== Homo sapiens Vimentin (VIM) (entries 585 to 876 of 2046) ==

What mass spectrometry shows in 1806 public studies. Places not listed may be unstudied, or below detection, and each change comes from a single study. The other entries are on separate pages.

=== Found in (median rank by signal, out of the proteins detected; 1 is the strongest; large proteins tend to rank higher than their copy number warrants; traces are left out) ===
• SET-2 cells  #52 of 5900 (1 study)
• HEL92.1.7 cells  #52 of 5800 (1 study)
• keratinocytes  #43 of 4000 (5 studies, 3 to 150)
• pelvis bone marrow  #51 of 5500 (1 study)
• abdominal aorta  #17 of 600 (1 study)
• myocardium  #37 of 2800 (1 study)
• iPSC-derived cortical neurons  #52 of 5500 (2 studies, 13 to 90)
• esophageal epithelium  #35 of 2500 (1 study)
• SW480 cells  #58 of 6700 (8 studies, middle half 40 to 120)
• A549 cells (Homo sapiens with Simian adenovirus Y25 with Severe acute respiratory syndrome coronavirus 2)  #57 of 6400 (1 study)
• epidermal keratinocytes  #39 of 2900 (3 studies, 22 to 66)
• outer annulus fibrosus  #28 of 1500 (1 study)
• SEM cells  #65 of 8100 (1 study)
• intracranial artery  #15 of 420 (1 study)
• transplanted colon organoids  #50 of 4700 (1 study)
• HEK293T cells (Homo sapiens with Severe acute respiratory syndrome coronavirus 2)  #53 of 5200 (1 study)
• hippocampus  #48 of 4100 (4 studies, 33 to 230)
• sensorimotor cortex  #42 of 3200 (1 study)
• vertebral bone  #14 of 360 (1 study)
• vertebra bone marrow  #55 of 5400 (1 study)
• SW620 cells  #53 of 5000 (6 studies, 11 to 150)
• N/TERT-1 keratinocytes  #63 of 6900 (1 study)
• entorhinal cortex  #53 of 4800 (1 study)
• kidney tubulointerstitium  #63 of 6800 (1 study)
• UPMD2 cells  #44 of 3200 (1 study)
• podocytes  #40 of 2700 (2 studies, 1 to 80)
• N/TERT keratinocytes  #54 of 4700 (1 study)
• OCI-AML2 cells  #58 of 5200 (2 studies, 11 to 100)
• subplate  #23 of 830 (1 study)
• inner annulus fibrosus  #25 of 970 (1 study)
• temporal artery  #52 of 4200 (1 study)
• HEL cells  #60 of 5500 (1 study)
• thoracic aorta  #67 of 6800 (1 study)
• bronchial epithelial cells (Homo sapiens with Severe acute respiratory syndrome-related coronavirus)  #60 of 5400 (1 study)
• bronchial epithelial cells (Homo sapiens with Severe acute respiratory syndrome coronavirus 2)  #60 of 5400 (1 study)
• NP/inner annulus fibrosus  #26 of 990 (1 study)
• nucleus pulposus  #24 of 830 (1 study)
• dorsolateral prefrontal cortex  #45 of 2800 (1 study)
• H460 cells  #58 of 4800 (2 studies, 43 to 74)
• adrenal medulla  #43 of 2400 (1 study)
• SK-BR-3 cells  #66 of 5600 (1 study)
• umbilical artery  #20 of 500 (1 study)
• striatum  #26 of 840 (1 study)
• JeKo-1 cells  #67 of 5500 (1 study)
• HAP1 cells  #76 of 7100 (11 studies, middle half 34 to 110)
• EOL-1 cells  #70 of 5900 (1 study)
• SNU-387 cells  #73 of 6300 (2 studies, 48 to 98)
• pluripotent stem cells  #70 of 5600 (1 study)
• Calu-3 cells (Homo sapiens with Severe acute respiratory syndrome coronavirus 2)  #81 of 7400 (4 studies, 16 to 1400)
• peritoneum  #17 of 320 (1 study)
• AMO-1 cells  #60 of 3900 (2 studies, 23 to 96)
• induced hepatocytes  #75 of 5900 (1 study)
• jejunal mucosa  #79 of 6400 (1 study)
• OSU-CLL cells  #29 of 840 (1 study)
• THP-1 cells (Homo sapiens with Semliki Forest virus)  #73 of 4900 (1 study)
• iPSC-derived neurons  #86 of 6800 (6 studies, 29 to 390)
• epidermis of skin equivalent  #64 of 3700 (1 study)
• brain  #66 of 3800 (7 studies, 10 to 200)
• SupT1 cells  #51 of 2300 (1 study)
• left ventricle myocardium  #46 of 1800 (2 studies, 28 to 63)
• THP-1 cells  #74 of 4600 (18 studies, middle half 16 to 230)
• NB4 cells  #76 of 4900 (2 studies, 31 to 120)
• liver spheroids  #67 of 3700 (2 studies, 6 to 130)
• palmar fascia  #14 of 160 (1 study)
• heart  #59 of 2800 (5 studies, 32 to 120)
• 92-1 cells  #61 of 2900 (1 study)
• left ventricle  #86 of 5600 (4 studies, 27 to 100)
• kidney stone  #23 of 400 (1 study)
• CaOV3 cells  #82 of 5000 (1 study)
• brain capillary  #23 of 390 (1 study)
• occipital cortex  #72 of 3800 (1 study)
• brainstem  #74 of 4000 (1 study)
• premotor cortex  #71 of 3700 (1 study)
• articular cartilage superficial zone  #13 of 120 (1 study)
• A673 cells  #93 of 5900 (2 studies, 4 to 180)
• interventricular septum  #91 of 5400 (1 study)
• urothelial cells (Homo sapiens with BK polyomavirus)  #110 of 7500 (1 study)
• lens  #37 of 880 (2 studies, 18 to 56)
• Mast97 cells  #120 of 8700 (1 study)
• esophagus  #66 of 2800 (6 studies, 8 to 140)
• amygdala  #52 of 1700 (1 study)
• UPMM3 cells  #73 of 3200 (1 study)
• neurons  #99 of 5800 (1 study)
• occipital artery  #85 of 4200 (1 study)
• choroid plexus organoids  #110 of 6300 (1 study)
• LUHMES cells  #92 of 4700 (2 studies, 88 to 97)
• stem cell-derived islets  #93 of 4700 (1 study)
• urothelial cells  #120 of 7500 (1 study)
• mural thrombus  #58 of 1700 (1 study)
• PL-21 cells  #110 of 5700 (1 study)
• SK-N-BE(2) cells  #110 of 6600 (2 studies, 14 to 210)
• mature monocyte-derived dendritic cells (Homo sapiens with human herpesvirus 2)  #87 of 3800 (1 study)
• Jurkat cells  #110 of 5600 (19 studies, middle half 51 to 280)
• lung airway cells  #55 of 1500 (1 study)
• heart left ventricle  #90 of 4000 (4 studies, 52 to 170)
• OECM-1 cells  #120 of 6700 (1 study)
• RPMI-8226 cells  #100 of 4900 (3 studies, 25 to 180)
• frontal cortex  #85 of 3500 (6 studies, 35 to 290)
• HL-60 cells  #110 of 5400 (5 studies, 43 to 1200)
• COR-L24 cells  #140 of 8500 (1 study)
• ChiPS4 cells  #92 of 3900 (1 study)
• naive pluripotent stem cells  #98 of 4300 (1 study)
• articular cartilage middle zone  #16 of 110 (1 study)
• colon goblet cells  #130 of 6800 (1 study)
• monocyte-derived mature dendritic cells (Homo sapiens with Human alphaherpesvirus 2)  #97 of 3900 (1 study)
• white matter  #72 of 2000 (6 studies, 25 to 170)
• MDA-MB-468 cells  #110 of 4800 (2 studies, 49 to 170)
• epidermis  #53 of 1000 (5 studies, 36 to 390)
• cerebral thrombus  #38 of 530 (1 study)
• Merkel cell carcinoma xenograft tumor (Homo sapiens with Mus musculus)  #170 of 11000 (1 study)
• temporal lobe  #100 of 3800 (1 study)
• liver  #120 of 4700 (21 studies, middle half 39 to 180)
• intervertebral disc  #48 of 750 (2 studies, 21 to 75)
• prostate tumor xenograft  #68 of 1500 (1 study)
• organotypic epidermis  #140 of 6700 (1 study)
• bronchoalveolar lavage fluid  #76 of 1800 (5 studies, 5 to 120)
• cultured breast cell line  #150 of 6900 (1 study)
• lymphoblastoid cells  #110 of 3600 (2 studies, 61 to 150)
• parietal cortex  #110 of 3700 (1 study)
• monocyte-derived mature dendritic cells (Homo sapiens with Human alphaherpesvirus 1)  #110 of 3900 (1 study)
• monocyte-derived mature dendritic cells  #110 of 3900 (1 study)
• U-937 cells  #130 of 4600 (6 studies, 45 to 780)
• UPMM2 cells  #100 of 3000 (1 study)
• articular cartilage deep zone  #19 of 99 (1 study)
• temporal cortex  #140 of 4800 (2 studies, 49 to 220)
• thrombus  #82 of 1800 (2 studies, 60 to 100)
• mature monocyte-derived dendritic cells  #120 of 3800 (1 study)
• H9 embryonic stem cells  #130 of 4600 (1 study)
• motor cortex  #110 of 3000 (1 study)
• ileal surface epithelium  #67 of 1100 (1 study)
• tumor interstitial fluid  #78 of 1400 (2 studies, 54 to 100)
• 3D intestinal model  #69 of 1100 (1 study)
• trophoblast stem cells  #140 of 4400 (1 study)
• cerebellum  #130 of 3700 (5 studies, 30 to 270)
• mature monocyte-derived dendritic cells (Homo sapiens with human herpesvirus 1)  #140 of 3800 (1 study)
• telencephalic organoids  #170 of 5900 (1 study)
• endometrial organoids  #73 of 1100 (1 study)
• Huh1 cells  #170 of 5900 (2 studies, 160 to 190)
• HD-MB03 cells  #150 of 4300 (2 studies, 82 to 220)
• saliva (microbial community with Homo sapiens)  #82 of 1200 (2 studies, 39 to 130)
• skeletal muscle  #110 of 2100 (17 studies, middle half 74 to 180)
• U1 cells (Homo sapiens with Human immunodeficiency virus 1)  #190 of 6400 (1 study)
• NT2-D1 cells  #160 of 4800 (1 study)
• pancreatic β-like cell spheroids  #120 of 2400 (1 study)
• gingival crevicular fluid  #72 of 880 (1 study)
• IMR-32 cells  #140 of 3200 (1 study)
• kidney tubules  #170 of 5000 (1 study)
• skeletal muscle interstitial fluid  #50 of 380 (1 study)
• uterine fluid  #130 of 2400 (1 study)
• sputum  #81 of 960 (5 studies, 28 to 170)
• NCI-H1568 cells  #220 of 7200 (1 study)
• nasal secretions  #100 of 1400 (1 study)
• lymph  #44 of 250 (1 study)
• pancreatic cancer cell lines  #160 of 3500 (1 study)
• mammary epithelial and breast cancer cell lines  #190 of 4300 (1 study)
• H4 neuroglioma cells  #170 of 3500 (1 study)
• cervix  #64 of 460 (1 study)
• embryonic stem cells  #250 of 6900 (5 studies, 46 to 3200)
• Hs68 cells  #100 of 1200 (1 study)
• dentin  #34 of 120 (1 study)
• Purkinje cells  #180 of 3400 (1 study)
• DLD-1 cells  #220 of 4600 (3 studies, 210 to 1700)
• prefrontal cortex  #130 of 1600 (3 studies, 130 to 180)
• dental plaque (microbial community with Homo sapiens)  #160 of 2500 (1 study)
• BPH1 cells  #130 of 1600 (1 study)
• BT-474 cells  #260 of 5800 (4 studies, 63 to 3000)
• Hs 766T cells  #180 of 2700 (1 study)
• brain parenchyma  #82 of 570 (1 study)
• induced pluripotent stem cells  #290 of 6900 (20 studies, middle half 150 to 500)
• substantia nigra  #210 of 3200 (4 studies, 75 to 280)
• EBC-1 cells  #260 of 5000 (2 studies, 28 to 500)
• MDA-MB-415 cells  #240 of 4000 (1 study)
• cerebral cortex  #260 of 4600 (6 studies, 16 to 520)
• annulus fibrosus  #38 of 100 (1 study)
• vitreous humor  #95 of 560 (3 studies, 38 to 120)
• ocular surface  #160 of 1600 (1 study)
• skin organoid epidermis  #350 of 7100 (1 study)
• dentate gyrus  #300 of 4900 (1 study)
• bronchoalveolar lavage fluid (Homo sapiens with Severe acute respiratory syndrome coronavirus 2)  #120 of 720 (1 study)
• cerebellar cortex  #150 of 1100 (2 studies, 12 to 280)
• 3D intestinal model (Homo sapiens with Entamoeba histolytica)  #150 of 1200 (1 study)
• OCI cells  #240 of 2900 (1 study)
• MUTZ-3 cells  #280 of 4200 (1 study)
• amniotic fluid cells  #190 of 1800 (3 studies, 2 to 300)
• KCNR cells  #420 of 8700 (1 study)
• PLB-985 cells  #350 of 5900 (1 study)
• BeWo b30 cells  #260 of 3400 (1 study)
• skeletal muscle fibers  #220 of 2200 (7 studies, 99 to 860)
• small intestine epithelium  #150 of 890 (1 study)
• HEK293A cells  #330 of 4400 (1 study)
• SK-N-BE(2)-C cells  #360 of 4700 (1 study)
• cerebrospinal fluid (Homo sapiens with Streptococcus pneumoniae)  #69 of 160 (1 study)
• soleus muscle  #380 of 4700 (2 studies, 150 to 610)
• HBLAK cells  #270 of 2400 (1 study)
• PEO1 cells  #460 of 6300 (1 study)
• NIH:OVCAR-3 cells  #410 of 4900 (1 study)
• saliva  #140 of 540 (13 studies, middle half 96 to 210)
• bile  #280 of 2000 (2 studies, 220 to 340)
• hair shaft  #130 of 440 (2 studies, 100 to 160)
• K029A cells  #510 of 6600 (1 study)
• MAST109 cells  #590 of 8700 (1 study)
• T47D cells  #400 of 3800 (3 studies, 61 to 690)
• BE(2)-C cells  #490 of 5400 (2 studies, 260 to 720)
• hematopoietic stem cells  #390 of 3500 (1 study)
• type 2 skeletal muscle fibers  #290 of 1900 (1 study)
• follicular fluid  #210 of 980 (1 study)
• hESC-derived organoids  #580 of 7200 (1 study)
• upper respiratory tract swabs (Homo sapiens with Severe acute respiratory syndrome coronavirus 2)  #240 of 1200 (1 study)
• iPS cells  #420 of 3800 (4 studies, 25 to 1000)
• type 1 skeletal muscle fibers  #300 of 1900 (1 study)
• stratum corneum  #410 of 3500 (1 study)
• jejunal enterocytes  #540 of 6200 (1 study)
• H1944 cells  #360 of 2700 (1 study)
• wound fluid  #190 of 750 (1 study)
• HSC-6 cells  #400 of 3200 (1 study)
• maternal-fetal contact region  #240 of 1200 (1 study)
• KYSE-270 cells  #640 of 8300 (1 study)
• buccal epithelial cells  #150 of 440 (1 study)
• tear fluid and conjunctival cells  #240 of 1100 (1 study)
• HMy2.C1R cells  #630 of 7700 (1 study)
• Caco-2 cells (Homo sapiens with Severe acute respiratory syndrome coronavirus 2)  #520 of 5100 (2 studies, 59 to 970)
• drain fluid  #280 of 1500 (1 study)
• Huh7 cells (Homo sapiens with SARS coronavirus)  #610 of 6500 (1 study)
• surgical drain fluid  #320 of 1700 (1 study)
• stem cell-derived cerebral organoids  #580 of 5600 (1 study)
• Huh7 cells (Homo sapiens with Severe acute respiratory syndrome coronavirus 2)  #530 of 4200 (1 study)
• Ishikawa cells  #600 of 5400 (2 studies, 540 to 670)
• synovial fluid  #170 of 400 (2 studies, 160 to 180)
• 22Rv1 cells  #620 of 5000 (6 studies, 5 to 2700)
• primary hepatocytes  #670 of 5400 (2 studies, 590 to 760)
• KM12SM cells  #780 of 6700 (1 study)
• KM12L4a cells  #740 of 5600 (1 study)
• alveolar type 2 epithelial cells  #520 of 2600 (1 study)
• blood  #480 of 2200 (2 studies, 320 to 650)
• BT-20 cells  #660 of 4000 (1 study)
• SNU-C5 cells (Homo sapiens with Escherichia coli)  #1100 of 9100 (1 study)
• vagina (microbial community with Homo sapiens)  #260 of 520 (1 study)
• blood plasma  #220 of 390 (8 studies, middle half 150 to 270)
• cerebrospinal fluid  #370 of 1000 (15 studies, middle half 170 to 520)
• kidney perfusate  #210 of 310 (1 study)
• BxPC-3 cells  #700 of 3300 (3 studies, 94 to 710)
• vertebral bone marrow  #340 of 760 (1 study)
• aqueous humor  #410 of 940 (4 studies, 260 to 690)
• prostate cancer cells  #1100 of 7100 (3 studies, 19 to 2900)
• HaCaT cells  #1200 of 8400 (3 studies, 240 to 1300)
• HCC1937 cells  #890 of 4100 (1 study)
• nasal epithelium ALI culture  #940 of 4300 (1 study)
• KM12 cells  #1100 of 5500 (2 studies, 630 to 1500)
• sperm  #920 of 4000 (7 studies, 510 to 1400)
• ABC-1 cells  #840 of 3300 (1 study)
• KM12C cells  #1200 of 6800 (1 study)
• platelets  #890 of 3500 (5 studies, 410 to 1300)
• blood platelets  #680 of 1900 (3 studies, 430 to 950)
• iPSC-derived cardiomyocyte differentiation culture  #1000 of 4400 (1 study)
• SNU-C5 cells  #1400 of 8000 (1 study)
• nasal epithelium ALI culture (Homo sapiens with Severe acute respiratory syndrome coronavirus 2)  #1000 of 4300 (1 study)
• tear fluid  #820 of 2700 (6 studies, 350 to 1100)
• hepatocytes  #1100 of 4300 (6 studies, 290 to 1800)
• HepG2 cells  #1400 of 7200 (7 studies, 4 to 5000)
• blood serum  #590 of 1300 (1 study)
• LNCaP AI cells  #1400 of 6700 (1 study)
• VM-Cub-1 cells  #820 of 2400 (1 study)
• red blood cells  #450 of 700 (2 studies, 250 to 640)
• hepatocyte spheroids  #960 of 3200 (3 studies, 210 to 1100)
• pancreatic ductal adenocarcinoma cells  #670 of 1400 (1 study)
• Huh7 cells (Homo sapiens with MERS coronavirus)  #1500 of 6900 (1 study)
• TT cells  #1800 of 8100 (1 study)
• trophectoderm-like cells  #1900 of 8600 (1 study)
• hepatic progenitor cells  #1200 of 3400 (1 study)
• SiHa cells  #790 of 1400 (1 study)
• germinal vesicle oocytes  #1700 of 6000 (1 study)
• 2-cell embryo  #1700 of 6100 (1 study)
• enteroids  #1800 of 6300 (1 study)
• intestinal epithelial cell monolayers  #1700 of 5500 (1 study)
• embryo  #790 of 1200 (1 study)
• hepatocyte-like cells  #1400 of 3300 (1 study)
• Huh-7 Lunet cells  #1300 of 2700 (1 study)
• right ventricle myocardium  #1300 of 2600 (1 study)
• urine  #1300 of 2300 (4 studies, 260 to 1400)
• infected red blood cells (Plasmodium falciparum with Homo sapiens)  #1200 of 1900 (1 study)
• jejunal enteroids  #2500 of 6700 (1 study)
• HCT116 cells  #2400 of 5800 (9 studies, middle half 760 to 3600)
• RMG-1 cells  #1600 of 2500 (1 study)
• prostate tumor orthograft (Homo sapiens with Mus musculus)  #1900 of 3000 (1 study)
• SCC61 cells  #2000 of 3300 (1 study)
• H441 cells  #3100 of 7600 (1 study)
• colorectal cancer organoids  #3100 of 6300 (2 studies, 2400 to 3800)
• imBMEP-A cells  #2300 of 3500 (1 study)
• colon organoids  #3600 of 7500 (1 study)
• prostate cancer organoids  #3600 of 7100 (1 study)
• HBEC3-KT cells  #2900 of 4600 (1 study)
• blastocyst  #4000 of 5800 (1 study)